# Drosophila melanogaster aPKC (Atypical protein kinase C)

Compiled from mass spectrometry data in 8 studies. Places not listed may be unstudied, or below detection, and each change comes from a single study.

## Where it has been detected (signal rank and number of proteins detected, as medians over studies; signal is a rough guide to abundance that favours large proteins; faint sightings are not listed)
- preblastoderm embryo extract [no. 1000 of 2500 (1 study)]
- S2R+ cells [no. 1400 of 4200 (1 study)]
- head [no. 2200 of 5300 (3 studies, 1600 to 2400)]
- prepupa [no. 4300 of 6900 (1 study)]

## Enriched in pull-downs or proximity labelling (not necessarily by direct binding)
- anti-BRP immunoprecipitation vs IgG control — immunoprecipitates from synaptosome preparations of adult Drosophila melanogaster heads — 73x (n=4)
- formaldehyde crosslinked vs non-crosslinked — oligo-dT polyA+ RNA pull-downs from Drosophila S2 cells — 25x (n=3)